SAUSA300_0128, Uncharacterized protein, Staphylococcus aureus

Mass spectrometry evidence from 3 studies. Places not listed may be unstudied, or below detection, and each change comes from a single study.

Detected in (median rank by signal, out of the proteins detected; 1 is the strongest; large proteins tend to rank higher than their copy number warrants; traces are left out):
- cultured cells | rank 920 of 1900 (1 study)

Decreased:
- Staphylococcus aureus USA300 LAC wild-type cells grown in TSB | 500 µM 2,2-dipyridyl (6 h) vs untreated | 1.9-fold (n=3)
- Staphylococcus aureus USA300 Lac (JE2) cells | 6 µM L15 (5 h) vs DMSO | 1.8-fold (n=4)